== Soluble nuclear proteome of human MB135 myoblasts after induction of expanded PABPN1 (Ala16) ==

Proliferating MB135 myoblasts carrying a doxycycline-inducible expanded PABPN1 (Ala16) transgene were induced with doxycycline or given vehicle. The detergent-soluble nuclear fraction was then compared between the two. Expanded PABPN1 forms nuclear aggregates in oculopharyngeal muscular dystrophy. The study links these aggregates to nuclear retention of polyadenylated mRNA.

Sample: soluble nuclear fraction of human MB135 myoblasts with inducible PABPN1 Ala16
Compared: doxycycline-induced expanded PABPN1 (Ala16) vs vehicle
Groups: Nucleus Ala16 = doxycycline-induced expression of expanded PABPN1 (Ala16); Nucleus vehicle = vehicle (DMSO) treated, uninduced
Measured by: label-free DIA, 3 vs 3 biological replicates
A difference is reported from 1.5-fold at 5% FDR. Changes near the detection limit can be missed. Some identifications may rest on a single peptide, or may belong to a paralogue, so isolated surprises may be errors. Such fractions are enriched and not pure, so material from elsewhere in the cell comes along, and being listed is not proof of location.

Of 4495 proteins compared, 61 were higher and 63 lower in “Nucleus Ala16” than in “Nucleus vehicle”.

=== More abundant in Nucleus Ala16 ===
Polyadenylate-binding protein 2 (PABPN1) [Q86U42] — 12-fold, 3/3 agree
BAR/IMD domain-containing adapter protein 2 (BAIAP2) [Q9UQB8] — 4.4-fold, 3/3 agree
Insulin-like growth factor 2 mRNA-binding protein 1 (IGF2BP1) [Q9NZI8] — 4-fold, 3/3 agree
Zinc finger C3H1 domain-containing protein (ZFC3H1) [O60293] — 3.9-fold, 3/3 agree
Inositol-trisphosphate 3-kinase A (ITPKA) [P23677] — 3.3-fold, 3/3 agree
Rho guanine nucleotide exchange factor 40 (ARHGEF40) [Q8TER5] — 3.2-fold, 3/3 agree
MSL complex subunit 3 (MSL3) [Q8N5Y2] — 3.1-fold, 3/3 agree
Polyadenylate-binding protein-interacting protein 1 (PAIP1) [Q9H074] — 2.8-fold, 3/3 agree
Polyadenylate-binding protein 1 (PABPC1) [P11940] — 2.6-fold, 3/3 agree
Centrosomal protein 43 (CEP43) [O95684] — 2.5-fold, 3/3 agree
CCR4-NOT transcription complex subunit 3 (CNOT3) [O75175] — 2.5-fold, 3/3 agree
Insulin-like growth factor 2 mRNA-binding protein 2 (IGF2BP2) [Q9Y6M1] — 2.4-fold, 3/3 agree
Coronin-2B (CORO2B) [Q9UQ03] — 2.4-fold, 3/3 agree
Pre-mRNA cleavage complex 2 protein Pcf11 (PCF11) [O94913] — 2.3-fold, 3/3 agree
Nucleolar and spindle-associated protein 1 (NUSAP1) [Q9BXS6] — 2.3-fold, 3/3 agree
Ubinuclein-2 (UBN2) [Q6ZU65] — 2.2-fold, 3/3 agree
Probable helicase with zinc finger domain (HELZ) [P42694] — 2.2-fold, 3/3 agree
La-related protein 4 (LARP4) [Q71RC2] — 2.2-fold, 3/3 agree
Ubiquitin carboxyl-terminal hydrolase 11 (USP11) [P51784] — 2.1-fold, 3/3 agree
E3 ubiquitin-protein ligase makorin-2 (MKRN2) [Q9H000] — 2.1-fold, 3/3 agree
Insulin-like growth factor 2 mRNA-binding protein 3 (IGF2BP3) [O00425] — 2.1-fold, 3/3 agree
Serine/arginine-rich splicing factor 5 (SRSF5) [Q13243] — 2.1-fold, 3/3 agree
Polyadenylate-binding protein 4 (PABPC4) [Q13310] — 2.1-fold, 3/3 agree
RNA-binding protein 27 (RBM27) [Q9P2N5] — 2.1-fold, 3/3 agree
CCR4-NOT transcription complex subunit 10 (CNOT10) [Q9H9A5] — 2-fold, 3/3 agree
Beta/gamma crystallin domain-containing protein 1 (CRYBG1) [Q9Y4K1] — 2-fold, 3/3 agree
Ataxin-2-like protein (ATXN2L) [Q8WWM7] — 1.9-fold, 3/3 agree
CCR4-NOT transcription complex subunit 9 (CNOT9) [Q92600] — 1.9-fold, 3/3 agree
Coilin (COIL) [P38432] — 1.9-fold, 3/3 agree
FMR1-interacting protein NUFIP2 (NUFIP2) [Q7Z417] — 1.8-fold, 3/3 agree
Zinc finger CCCH domain-containing protein 18 (ZC3H18) [Q86VM9] — 1.8-fold, 3/3 agree
Sex comb on midleg-like protein 2 (SCML2) [Q9UQR0] — 1.8-fold, 3/3 agree
High mobility group protein HMGI-C (HMGA2) [P52926] — 1.8-fold, 3/3 agree
Ataxin-2 (ATXN2) [Q99700] — 1.8-fold, 3/3 agree
A-kinase anchor protein 8-like (AKAP8L) [Q9ULX6] — 1.8-fold, 3/3 agree
CCN family member 2 (CCN2) [P29279] — 1.8-fold, 3/3 agree
CCR4-NOT transcription complex subunit 1 (CNOT1) [A5YKK6] — 1.8-fold, 3/3 agree
Zinc finger CCCH domain-containing protein 7A (ZC3H7A) [Q8IWR0] — 1.8-fold, 3/3 agree
Zinc finger CCCH domain-containing protein 11A (ZC3H11A) [O75152] — 1.8-fold, 3/3 agree
Histone H1.0 (H1-0) [P07305] — 1.7-fold, 3/3 agree
Protein PRRC2A (PRRC2A) [P48634] — 1.7-fold, 3/3 agree
RNA-binding protein 12B (RBM12B) [Q8IXT5] — 1.7-fold, 3/3 agree
Tissue-type plasminogen activator (PLAT) [P00750] — 1.7-fold, 3/3 agree
Mannosyl-oligosaccharide glucosidase (MOGS) [Q13724] — 1.7-fold, 3/3 agree
Protein LSM12 (LSM12) [Q3MHD2] — 1.7-fold, 3/3 agree
Sorbin and SH3 domain-containing protein 1 (SORBS1) [Q9BX66] — 1.7-fold, 3/3 agree
Kinesin-like protein KIF23 (KIF23) [Q02241] — 1.6-fold, 3/3 agree
Eukaryotic translation initiation factor 5 (EIF5) [P55010] — 1.6-fold, 3/3 agree
Zinc finger CCCH domain-containing protein 14 (ZC3H14) [Q6PJT7] — 1.6-fold, 3/3 agree
Serrate RNA effector molecule homolog (SRRT) [Q9BXP5] — 1.6-fold, 3/3 agree
Calcium/calmodulin-dependent protein kinase type II subunit delta (CAMK2D) [Q13557] — 1.6-fold, 3/3 agree
Zinc finger protein 445 (ZNF445) [P59923] — 1.6-fold, 3/3 agree
Cleavage and polyadenylation specificity factor subunit 5 (NUDT21) [O43809] — 1.5-fold, 3/3 agree
Creatine kinase B-type (CKB) [P12277] — 1.5-fold, 3/3 agree
RNA-binding protein EWS (EWSR1) [Q01844] — 1.5-fold, 3/3 agree
Ubiquitin carboxyl-terminal hydrolase 10 (USP10) [Q14694] — 1.5-fold, 3/3 agree
RNA-binding motif, single-stranded-interacting protein 1 (RBMS1) [P29558] — 1.5-fold, 3/3 agree
Enhancer of mRNA-decapping protein 4 (EDC4) [Q6P2E9] — 1.5-fold, 3/3 agree
DBIRD complex subunit ZNF326 (ZNF326) [Q5BKZ1] — 1.5-fold, 3/3 agree
Cleavage and polyadenylation specificity factor subunit 7 (CPSF7) [Q8N684] — 1.5-fold, 3/3 agree
Protein HEXIM1 (HEXIM1) [O94992] — 1.5-fold, 3/3 agree

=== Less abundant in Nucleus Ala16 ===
Coiled-coil and C2 domain-containing protein 1B (CC2D1B) [Q5T0F9] — 19-fold, 2/2 agree
Bone morphogenetic protein 1 (BMP1) [P13497] — 11-fold, 2/2 agree
Peroxisomal acyl-coenzyme A oxidase 3 (ACOX3) [O15254] — 6.1-fold, 3/3 agree
Aldo-keto reductase family 1 member C1 (AKR1C1) [Q04828] — 5.2-fold, 3/3 agree
Protein PAXX (PAXX) [Q9BUH6] — 4.5-fold, 3/3 agree
Pre-B-cell leukemia transcription factor 1 (PBX1/PBX2) [P40424] — 4.4-fold, 3/3 agree
MYG1 exonuclease (MYG1) [Q9HB07] — 4.2-fold, 2/2 agree
N-acetylgalactosamine-6-sulfatase (GALNS) [P34059] — 4.1-fold, 3/3 agree
Large ribosomal subunit protein uL29m (MRPL47) [Q9HD33] — 3.9-fold, 3/3 agree
Retinol dehydrogenase 5 (RDH5) [Q92781] — 3.1-fold, 3/3 agree
Lactadherin (MFGE8) [Q08431] — 3-fold, 3/3 agree
Ephrin type-A receptor 2 (EPHA2/EPHB3) [P29317] — 2.9-fold, 3/3 agree
Actin, cytoplasmic 1 (ACTB/ACTG1/ACTA1) [P60709] — 2.8-fold, 3/3 agree
Deoxyribonuclease-1-like 1 (DNASE1L1) [P49184] — 2.7-fold, 3/3 agree
E3 ubiquitin-protein ligase RNF170 (RNF170) [Q96K19] — 2.6-fold, 3/3 agree
Peroxiredoxin-2 (PRDX2) [P32119] — 2.4-fold, 3/3 agree
Citron Rho-interacting kinase (CIT) [O14578] — 2.3-fold, 3/3 agree
Serine protease HTRA1 (HTRA1) [Q92743] — 2.2-fold, 3/3 agree
Carnitine O-palmitoyltransferase 1, liver isoform (CPT1A) [P50416] — 2.2-fold, 3/3 agree
Vitamin K-dependent gamma-carboxylase (GGCX) [P38435] — 2.1-fold, 3/3 agree
N-sulphoglucosamine sulphohydrolase (SGSH) [P51688] — 2-fold, 3/3 agree
Glycogen [starch] synthase, muscle (GYS1) [P13807] — 2-fold, 3/3 agree
Transcription elongation factor A protein-like 4 (TCEAL4) [Q96EI5] — 1.9-fold, 3/3 agree
Signal transducer and activator of transcription 2 (STAT2) [P52630] — 1.9-fold, 3/3 agree
V-type proton ATPase 116 kDa subunit a 3 (TCIRG1) [Q13488] — 1.9-fold, 3/3 agree
CCAAT/enhancer-binding protein delta (CEBPD) [P49716] — 1.9-fold, 3/3 agree
Protein-glutamine gamma-glutamyltransferase 2 (TGM2) [P21980] — 1.8-fold, 3/3 agree
Laminin subunit beta-2 (LAMB2) [P55268] — 1.8-fold, 3/3 agree
Very long-chain specific acyl-CoA dehydrogenase, mitochondrial (ACADVL) [P49748] — 1.8-fold, 3/3 agree
3-beta-hydroxysteroid-Delta(8),Delta(7)-isomerase (EBP) [Q15125] — 1.8-fold, 3/3 agree
EMILIN-1 (EMILIN1) [Q9Y6C2] — 1.8-fold, 3/3 agree
Bifunctional purine biosynthesis protein ATIC (ATIC) [P31939] — 1.8-fold, 3/3 agree
Replication protein A 32 kDa subunit (RPA2) [P15927] — 1.7-fold, 3/3 agree
Aldehyde dehydrogenase 1A1 (ALDH1A1) [P00352] — 1.7-fold, 3/3 agree
Spermidine synthase (SRM) [P19623] — 1.7-fold, 3/3 agree
Short/branched chain specific acyl-CoA dehydrogenase, mitochondrial (ACADSB) [P45954] — 1.7-fold, 3/3 agree
Neuronal growth regulator 1 (NEGR1) [Q7Z3B1] — 1.7-fold, 3/3 agree
Periplakin (PPL) [O60437] — 1.7-fold, 3/3 agree
AP-3 complex subunit mu-1 (AP3M1) [Q9Y2T2] — 1.7-fold, 3/3 agree
Ribosomal RNA-processing protein 8 (RRP8) [O43159] — 1.7-fold, 3/3 agree
Basement membrane-specific heparan sulfate proteoglycan core protein (HSPG2) [P98160] — 1.6-fold, 3/3 agree
Glucose-6-phosphate 1-dehydrogenase (G6PD) [P11413] — 1.6-fold, 3/3 agree
Transforming growth factor-beta-induced protein ig-h3 (TGFBI) [Q15582] — 1.6-fold, 3/3 agree
Thrombospondin-1 (THBS1) [P07996] — 1.6-fold, 3/3 agree
Moesin (MSN) [P26038] — 1.6-fold, 3/3 agree
Unconventional myosin-Id (MYO1D) [O94832] — 1.6-fold, 3/3 agree
1-phosphatidylinositol 4,5-bisphosphate phosphodiesterase beta-4 (PLCB4) [Q15147] — 1.6-fold, 3/3 agree
Phosphatidylethanolamine-binding protein 1 (PEBP1) [P30086] — 1.6-fold, 3/3 agree
Ribosome production factor 2 homolog (RPF2) [Q9H7B2] — 1.6-fold, 3/3 agree
Peptidyl-prolyl cis-trans isomerase FKBP1A (FKBP1A) [P62942] — 1.6-fold, 3/3 agree
ATP-dependent RNA helicase DHX33 (DHX33) [Q9H6R0] — 1.6-fold, 3/3 agree
Collagen alpha-1(XII) chain (COL12A1) [Q99715] — 1.6-fold, 3/3 agree
CD109 antigen (CD109) [Q6YHK3] — 1.6-fold, 3/3 agree
Bifunctional polynucleotide phosphatase/kinase (PNKP) [Q96T60] — 1.6-fold, 3/3 agree
Collagen alpha-2(V) chain (COL5A2) [P05997] — 1.6-fold, 3/3 agree
THO complex subunit 2 (THOC2) [Q8NI27] — 1.5-fold, 3/3 agree
Mitochondrial-processing peptidase subunit alpha (PMPCA) [Q10713] — 1.5-fold, 3/3 agree
Protein CUSTOS (CUSTOS) [Q96C57] — 1.5-fold, 3/3 agree
Rabankyrin-5 (ANKFY1) [Q9P2R3] — 1.5-fold, 3/3 agree
Protein mono-ADP-ribosyltransferase PARP4 (PARP4) [Q9UKK3] — 1.5-fold, 3/3 agree
C-type mannose receptor 2 (MRC2) [Q9UBG0] — 1.5-fold, 3/3 agree
Ezrin (EZR/MSN/RDX) [P15311] — 1.5-fold, 3/3 agree
Actin-related protein 2/3 complex subunit 1B (ARPC1B) [O15143] — 1.5-fold, 3/3 agree

Besides PABPN1, several poly(A)- and mRNA-associated proteins are higher: the cytoplasmic poly(A)-binding proteins PABPC1 and PABPC4, PAIP1, LARP4, IGF2BP1-3 and CCR4-NOT subunits (CNOT3, CNOT9, CNOT10). This fits mRNA-protein complexes accumulating with nuclear-retained transcripts. The fraction is crude, so shifts may reflect relocalization rather than total amount, and the control is vehicle rather than doxycycline-treated parental cells.